== Cer 17:1;O2/23:0 ==

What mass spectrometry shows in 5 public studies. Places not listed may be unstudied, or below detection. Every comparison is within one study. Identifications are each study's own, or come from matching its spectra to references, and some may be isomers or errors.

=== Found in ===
blood plasma (Mus musculus) [2 studies]
blood plasma (Homo sapiens) [1 study]
HT-1080 cells (Homo sapiens) [1 study]
heart ventricle (Mus musculus) [1 study]

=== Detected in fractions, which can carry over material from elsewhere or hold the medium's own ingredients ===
kidney cortex, mitochondria (Rattus norvegicus) [1 study]

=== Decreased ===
alkylglycerol diet vs standard chow, in dilated cardiomyopathy — blood plasma of 26-week-old female mice — 2.1-fold (n=7)
alkylglycerol diet vs standard chow, in non-transgenic mice — blood plasma of 26-week-old female mice — 1.9-fold (n=11)
alkylglycerol diet vs standard chow, in dilated cardiomyopathy — blood plasma of 26-week-old male mice — 1.6-fold (n=8)